== TotC Protein Turandot C, Drosophila melanogaster ==

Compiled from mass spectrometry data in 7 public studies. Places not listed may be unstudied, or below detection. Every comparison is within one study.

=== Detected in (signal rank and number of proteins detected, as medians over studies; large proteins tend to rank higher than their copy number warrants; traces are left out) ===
whole body	no. 1100 of 4300 (2 studies, 530 to 1700)
head	no. 1300 of 4600 (4 studies, 670 to 3400)
prepupa	no. 3600 of 6900 (1 study)

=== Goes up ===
Lsp2 RNAi vs lacZ RNAi control, in adult female Drosophila melanogaster at day 4: 6.4-fold (n=6)
Lsp2 knockdown vs control, in Drosophila melanogaster prepupae: 7.4-fold (n=6)

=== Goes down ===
heterozygous tim14 mutation vs mtDNA mutator alone, in whole third instar Drosophila melanogaster larvae: 2.2-fold (n=4)
germ-free vs conventionally reared, in whole Drosophila melanogaster flies: 3.6-fold (n=3)